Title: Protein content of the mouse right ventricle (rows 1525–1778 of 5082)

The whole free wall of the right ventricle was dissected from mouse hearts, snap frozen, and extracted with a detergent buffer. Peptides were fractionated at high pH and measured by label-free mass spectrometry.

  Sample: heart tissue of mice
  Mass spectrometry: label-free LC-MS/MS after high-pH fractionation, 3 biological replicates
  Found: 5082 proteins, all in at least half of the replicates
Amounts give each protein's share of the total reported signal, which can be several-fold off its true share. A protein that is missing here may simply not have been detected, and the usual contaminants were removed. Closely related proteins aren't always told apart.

Dynein light chain roadblock-type 1 (Dynlrb1): 41 ppm; Mitochondrial coenzyme A diphosphatase NUDT8 (Nudt8): 41 ppm; Vacuolar protein-sorting-associated protein 36 (Vps36): 41 ppm; Ubiquitin-associated protein 2-like (Ubap2l): 41 ppm; S-adenosylhomocysteine hydrolase-like protein 1 (Ahcyl1): 41 ppm; F-box only protein 40 (Fbxo40): 41 ppm; immunoglobulin heavy constant gamma 2C (Ighg2c): 40 ppm; Vacuolar protein sorting-associated protein 41 homolog (Vps41): 40 ppm; kallikrein B, plasma 1 (Gm45753): 40 ppm; Aldehyde dehydrogenase family 3 member A2 (Aldh3a2): 40 ppm; Stomatin-like protein 2, mitochondrial (Stoml2): 40 ppm; Ras-related protein R-Ras2 (Rras2): 40 ppm; Macrophage mannose receptor 1 (Mrc1): 40 ppm; Translation initiation factor IF-2, mitochondrial (Mtif2): 40 ppm; Dolichyl-diphosphooligosaccharide--protein glycosyltransferase subunit 2 (Rpn2): 40 ppm; Tumor protein D54 (Tpd52l2): 40 ppm; Thymosin beta-10 (Tmsb10): 40 ppm; Queuosine 5'-phosphate N-glycosylase/hydrolase (QNG1): 40 ppm; Cullin-4A (Cul4a): 39 ppm; Glycylpeptide N-tetradecanoyltransferase 1 (Nmt1): 39 ppm; Transcriptional regulator protein Pur-beta (Purb): 39 ppm; Myotrophin (Mtpn): 39 ppm; Small ribosomal subunit protein mS39 (Ptcd3): 39 ppm; Density-regulated protein (Denr): 39 ppm.
Porphobilinogen deaminase (Hmbs): 39 ppm; ATPase, class II, type 9A (Atp9a): 39 ppm; Histone-binding protein RBBP7 (Rbbp7): 39 ppm; COP9 signalosome complex subunit 5 (Cops5): 39 ppm; Cleavage stimulation factor subunit 2 tau variant (Cstf2t): 39 ppm; COP9 signalosome complex subunit 7a (Cops7a): 39 ppm; UV excision repair protein RAD23 homolog B (Rad23b): 39 ppm; Actin-related protein 2/3 complex subunit 5-like protein (Arpc5l): 39 ppm; ATP-binding cassette sub-family B member 10, mitochondrial (Abcb10): 39 ppm; Actin, aortic smooth muscle (Acta2/Actg2): 39 ppm; AarF domain-containing protein kinase 1 (Adck1): 39 ppm; ER membrane protein complex subunit 1 (Emc1): 39 ppm; periplakin (Ppl): 39 ppm; RNA-binding protein 38 (Rbm38/Rbm24): 39 ppm; Syntaxin-12 (Stx12): 39 ppm; Small ubiquitin-related modifier 2 (Sumo2): 39 ppm; Heat shock 70 kDa protein 1A (Hspa1a/Hspa1b): 39 ppm; Ribosomal protein S6 kinase alpha-3 (Rps6ka3): 39 ppm; Acyl-protein thioesterase 2 (Lypla2): 39 ppm; Fermitin family homolog 3 (Fermt3): 39 ppm; 26S proteasome non-ATPase regulatory subunit 8 (Psmd8): 39 ppm; Polypyrimidine tract-binding protein 1 (Ptbp1): 39 ppm; Chloride intracellular channel protein 5 (Clic5): 38 ppm; Transcription factor BTF3 homolog 4 (Btf3l4): 38 ppm.
ADP/ATP translocase 4 (Slc25a31): 38 ppm; Choline-phosphate cytidylyltransferase A (Pcyt1a): 38 ppm; Small ribosomal subunit protein uS15m (Mrps15): 38 ppm; thimet oligopeptidase 1 (Thop1): 38 ppm; Constitutive coactivator of PPAR-gamma-like protein 1 (FAM120A): 38 ppm; RIKEN cDNA 1700021F05 gene (ENSMUSG00000019797): 38 ppm; Biglycan (Bgn): 38 ppm; UMP-CMP kinase 2, mitochondrial (Cmpk2): 38 ppm; Cullin-3 (Cul3): 38 ppm; Inositol polyphosphate-5-phosphatase A (Inpp5a): 38 ppm; Glutathione synthetase (Gss): 38 ppm; Ubiquinol-cytochrome c reductase complex assembly factor 2 (Uqcc2): 38 ppm; Large ribosomal subunit protein eL38 (Rpl38): 38 ppm; Serine/threonine-protein phosphatase CPPED1 (Cpped1): 38 ppm; UDP-N-acetylglucosamine--peptide N-acetylglucosaminyltransferase 110 kDa subunit (Ogt): 38 ppm; Deoxyguanosine kinase, mitochondrial (Dguok): 38 ppm; Pyrroline-5-carboxylate reductase 3 (Pycr3): 38 ppm; Protein lin-7 homolog C (Lin7c): 37 ppm; Small ribosomal subunit protein bS1m (Mrps28): 37 ppm; gephyrin (Gphn): 37 ppm; Stalled ribosome sensor GCN1 (Gcn1): 37 ppm; Microtubule-associated protein RP/EB family member 3 (Mapre3): 37 ppm; Fetuin-B (Fetub): 37 ppm; Mitochondrial inner membrane protein OXA1L (Oxa1l): 37 ppm.
Thioredoxin-related transmembrane protein 1 (Tmx1): 37 ppm; transmembrane protein 143 (Tmem143): 37 ppm; GRIP and coiled-coil domain-containing protein 2 (Gcc2): 37 ppm; Transcription termination factor 2, mitochondrial (Mterf2): 37 ppm; Serine/arginine-rich splicing factor 1 (Srsf1): 37 ppm; DCN1-like protein 2 (Dcun1d2): 37 ppm; Coiled-coil domain-containing protein 141 (Ccdc141): 37 ppm; Polyadenylate-binding protein 1 (Pabpc1): 37 ppm; Glutathione peroxidase 3 (Gpx3): 37 ppm; trimethyllysine hydroxylase, epsilon (Tmlhe): 37 ppm; Threonine--tRNA ligase, mitochondrial (Tars2): 37 ppm; Vesicle-trafficking protein SEC22b (Sec22b): 37 ppm; NADH dehydrogenase [ubiquinone] 1 beta subcomplex subunit 2, mitochondrial (Ndufb2): 37 ppm; Ribose-phosphate pyrophosphokinase 1 (Prps1): 37 ppm; Plastin-2 (Lcp1): 36 ppm; Phosphopentomutase (Pgm2): 36 ppm; Sec24 related gene family, member C (S. cerevisiae) (Sec24c): 36 ppm; Large ribosomal subunit protein mL53 (Mrpl53): 36 ppm; Jupiter microtubule associated homolog 1 (Jpt1): 36 ppm; PAT complex subunit CCDC47 (Ccdc47): 36 ppm; RAD23a homolog (S. cerevisiae) (Rad23a): 36 ppm; 1-phosphatidylinositol 4,5-bisphosphate phosphodiesterase delta-1 (Plcd1): 36 ppm; CCA tRNA nucleotidyltransferase 1, mitochondrial (Trnt1): 36 ppm; Malonyl-CoA-acyl carrier protein transacylase, mitochondrial (Mcat): 36 ppm.
Mitochondrial import receptor subunit TOM22 homolog (Tomm22): 36 ppm; Popeye domain-containing protein 1 (Popdc1): 36 ppm; lamin B2 (Lmnb2): 36 ppm; Syntaxin-3 (Stx3): 36 ppm, seen in 2 of 3; Lysosomal protective protein (Ctsa): 36 ppm; ATP-binding cassette sub-family D member 3 (Abcd3): 36 ppm; LIM domain only 7 (Lmo7): 36 ppm; Collagen alpha-6(VI) chain (Col6a6): 36 ppm; E3 ubiquitin-protein ligase ARIH1 (Arih1): 35 ppm; Cullin-2 (Cul2): 35 ppm; alkylglycerone phosphate synthase (Agps): 35 ppm; coiled-coil-helix-coiled-coil-helix domain containing 10 (Chchd10): 35 ppm; Sorting nexin-6 (Snx6): 35 ppm; Serine/threonine-protein phosphatase 2A activator (Ptpa): 35 ppm; CDGSH iron-sulfur domain-containing protein 2 (Cisd2): 35 ppm; Amine oxidase [copper-containing] 3 (Aoc3): 35 ppm; Serine/arginine-rich splicing factor 6 (Srsf6): 35 ppm; AHNAK nucleoprotein 2 (Ahnak2): 35 ppm; RNA-binding protein FUS (Fus): 35 ppm; AP-1 complex subunit mu-1 (Ap1m1): 35 ppm; Geranylgeranyl transferase type-2 subunit alpha (Rabggta): 35 ppm; c-Myc-binding protein (Mycbp): 35 ppm; Eukaryotic translation initiation factor 3 subunit M (Eif3m): 35 ppm; Epidermal growth factor receptor substrate 15-like 1 (Eps15l1): 35 ppm.
leucine rich repeat containing 47 (Lrrc47): 35 ppm; Large ribosomal subunit protein mL40 (Mrpl40): 35 ppm; Peptidyl-prolyl cis-trans isomerase NIMA-interacting 1 (Pin1): 35 ppm; Inositol monophosphatase 2 (Impa2): 35 ppm; Fibroblast growth factor 1 (Fgf1): 35 ppm; Tyrosine--tRNA ligase, mitochondrial (Yars2): 34 ppm; Probable arginine--tRNA ligase, mitochondrial (Rars2): 34 ppm; Dehydrogenase/reductase SDR family member 7 (Dhrs7): 34 ppm; Phosphoribosylformylglycinamidine synthase (Pfas): 34 ppm; Apolipoprotein B-100 (Apob): 34 ppm; signal recognition particle 72 (Srp72): 34 ppm; Glucosidase 2 subunit beta (Prkcsh): 34 ppm; Afadin (Afdn): 34 ppm; Sodium/potassium-transporting ATPase subunit beta-3 (Atp1b3): 34 ppm; Striatin-3 (Strn3): 34 ppm; Large ribosomal subunit protein uL29m (Mrpl47): 34 ppm; Large ribosomal subunit protein uL13m (Mrpl13): 34 ppm; asparaginyl-tRNA synthetase (Nars): 34 ppm; Large ribosomal subunit protein bL19m (Mrpl19): 34 ppm; 1-acyl-sn-glycerol-3-phosphate acyltransferase gamma (Agpat3): 34 ppm; Protein arginine N-methyltransferase 1 (Prmt1): 34 ppm; Protein PALS2 (Pals2): 34 ppm; Plasma protease C1 inhibitor (Serping1): 34 ppm; Beta-centractin (Actr1b): 34 ppm.
Glutamyl-tRNA(Gln) amidotransferase subunit A, mitochondrial (Qrsl1): 34 ppm; Protein arginine methyltransferase NDUFAF7, mitochondrial (Ndufaf7): 34 ppm; Vesicular integral-membrane protein VIP36 (Lman2): 34 ppm; Mitofusin-2 (Mfn2): 34 ppm; AP-2 complex subunit alpha-1 (Ap2a1): 34 ppm; Protein Hook homolog 3 (Hook3): 33 ppm; Small ribosomal subunit protein mS23 (Mrps23): 33 ppm; ataxin 2 (Atxn2): 33 ppm; Fibronectin (Fn1): 33 ppm; Hemicentin-1 (Hmcn1): 33 ppm, seen in 2 of 3; prefoldin 1 (Pfdn1): 33 ppm; Glutathione S-transferase A3 (Gsta3): 33 ppm; Complement component C1q receptor (Cd93): 33 ppm; Galactose mutarotase (Galm): 33 ppm; Leucine-rich repeat-containing protein 59 (Lrrc59): 33 ppm; RAB12, member RAS oncogene family (Rab12): 33 ppm; Eukaryotic translation initiation factor 3 subunit L (Eif3l): 33 ppm; Serine/arginine-rich splicing factor 2 (Srsf2): 33 ppm; Tumor susceptibility gene 101 protein (Tsg101): 33 ppm; Mimecan (Ogn): 33 ppm; Heterogeneous nuclear ribonucleoprotein U-like protein 1 (Hnrnpul1): 33 ppm; HIG1 domain family member 1A, mitochondrial (Higd1a): 32 ppm; Large ribosomal subunit protein mL44 (Mrpl44): 32 ppm; thyroid hormone receptor interactor 11 (Trip11): 32 ppm.
Ubiquitin-like protein NEDD8 (Nedd8): 32 ppm; G-rich sequence factor 1 (Grsf1): 32 ppm; Caveolae-associated protein 3 (Cavin3): 32 ppm; eIF5-mimic protein 2 (Bzw1): 32 ppm; guanylate binding protein 6 (Gm43302): 32 ppm; Plasma membrane calcium-transporting ATPase 4 (Atp2b4): 32 ppm; NLR family member X1 (Nlrx1): 32 ppm; mitochondrial ribosomal protein L43 (Mrpl43): 32 ppm; FAS-associated death domain protein (Fadd): 32 ppm; Malignant T-cell-amplified sequence 1 (Mcts1): 32 ppm; Plexin-B2 (Plxnb2): 32 ppm; Erlin-2 (Erlin2): 32 ppm; zinc finger and BTB domain containing 8 opposite strand (Zbtb8os): 32 ppm; RuvB-like 2 (Ruvbl2): 32 ppm; small integral membrane protein 20 (Smim20): 32 ppm; Astrocytic phosphoprotein PEA-15 (Pea15): 32 ppm; syntaxin 7 (Stx7): 32 ppm; golgi autoantigen, golgin subfamily a, 3 (Golga3): 32 ppm; 182 kDa tankyrase-1-binding protein (Tnks1bp1): 31 ppm; Protein bicaudal D homolog 2 (Bicd2): 31 ppm; Ubiquitin-like protein 4A (Ubl4a): 31 ppm; GRIP1-associated protein 1 (Gripap1): 31 ppm; serrate RNA effector molecule homolog (Arabidopsis) (Srrt): 31 ppm; NADPH:adrenodoxin oxidoreductase, mitochondrial (Fdxr): 31 ppm.
NADH dehydrogenase [ubiquinone] 1 alpha subcomplex assembly factor 3 (Ndufaf3): 31 ppm; Intersectin-1 (Itsn1): 31 ppm; Platelet factor 4 (Pf4): 31 ppm; Large ribosomal subunit protein mL49 (Mrpl49): 31 ppm; Splicing factor 1 (Sf1): 31 ppm; Trimeric intracellular cation channel type A (Tmem38a): 31 ppm; Ubiquitin-like protein ISG15 (Isg15): 31 ppm; Apoptosis inhibitor 5 (Api5): 31 ppm; Protein phosphatase 3 catalytic subunit alpha (Ppp3ca): 31 ppm; Hypoxanthine-guanine phosphoribosyltransferase (Hprt1): 31 ppm; Small ribosomal subunit protein uS14 (Rps29): 31 ppm; Nicotinate phosphoribosyltransferase (Naprt): 31 ppm; Ras-related protein Ral-B (Ralb): 31 ppm; Prolargin (Prelp): 31 ppm; Developmentally-regulated GTP-binding protein 2 (Drg2): 31 ppm; Influenza virus NS1A-binding protein homolog (Ivns1abp): 31 ppm; Mitochondrial intermembrane space import and assembly protein 40 (Chchd4): 31 ppm; Calcium-binding protein 39 (Cab39): 31 ppm; Signal recognition particle subunit SRP54 (Srp54): 31 ppm; 6-phosphofructo-2-kinase/fructose-2,6-bisphosphatase 1 (Pfkfb1): 31 ppm; Myeloid-derived growth factor (Mydgf): 31 ppm; Ras-related protein Rap-2c (Rap2c): 31 ppm; Charged multivesicular body protein 2a (Chmp2a): 31 ppm; m7GpppX diphosphatase (Dcps): 31 ppm.
KH domain-containing RNA-binding protein QKI (Qki): 30 ppm; CUGBP Elav-like family member 2 (Celf2): 30 ppm; ELAV-like protein 1 (Elavl1): 30 ppm; Small nuclear ribonucleoprotein Sm D2 (Snrpd2): 30 ppm; H-2 class I histocompatibility antigen, D-B alpha chain (H2-D1): 30 ppm; FAD synthase (Flad1): 30 ppm; Polymerase delta-interacting protein 2 (Poldip2): 30 ppm; Prefoldin subunit 3 (Vbp1): 30 ppm; Small ribosomal subunit protein bS6m (Mrps6): 30 ppm; 1,5-anhydro-D-fructose reductase (Akr1e2): 30 ppm; metaxin 1 (Mtx1): 30 ppm; Zinc-alpha-2-glycoprotein (Azgp1): 30 ppm; Acyl-CoA dehydrogenase family member 10 (Acad10): 30 ppm; Cleavage and polyadenylation specificity factor subunit 6 (Cpsf6): 30 ppm; Rab11 family-interacting protein 5 (Rab11fip5): 30 ppm; Pyridoxine-5'-phosphate oxidase (Pnpo): 30 ppm; Ubiquitin carboxyl-terminal hydrolase 47 (Usp47): 30 ppm; Ribosome maturation protein SBDS (Sbds): 30 ppm; paxillin (Pxn): 30 ppm; BAG family molecular chaperone regulator 2 (Bag2): 30 ppm; Calcium/calmodulin-dependent protein kinase type 1 (Camk1): 30 ppm; Palmitoyl-protein thioesterase ABHD10, mitochondrial (Abhd10): 30 ppm; Immunoglobulin-binding protein 1 (Igbp1): 30 ppm; ATP-dependent zinc metalloprotease YME1L1 (Yme1l1): 30 ppm.
Mitogen-activated protein kinase kinase kinase 20 (Map3k20): 30 ppm; Disks large homolog 1 (Dlg1): 30 ppm; Small ribosomal subunit protein uS17m (Mrps17): 30 ppm; Acylphosphatase-1 (Acyp1): 30 ppm; Dual specificity tyrosine-phosphorylation-regulated kinase 1A (Dyrk1a): 30 ppm; Ras GTPase-activating protein-binding protein 2 (G3bp2): 30 ppm; Gamma-enolase (Eno2): 30 ppm; Dual specificity mitogen-activated protein kinase kinase 3 (Map2k3): 30 ppm; Nondiscriminating glutamyl-tRNA synthetase EARS2, mitochondrial (Ears2): 30 ppm; CMRF35-like molecule 9 (Cd300lg): 29 ppm; Fibulin-5 (Fbln5): 29 ppm; Trafficking kinesin-binding protein 1 (Trak1): 29 ppm; Dynactin subunit 4 (Dctn4): 29 ppm; Growth factor receptor-bound protein 14 (Grb14): 29 ppm.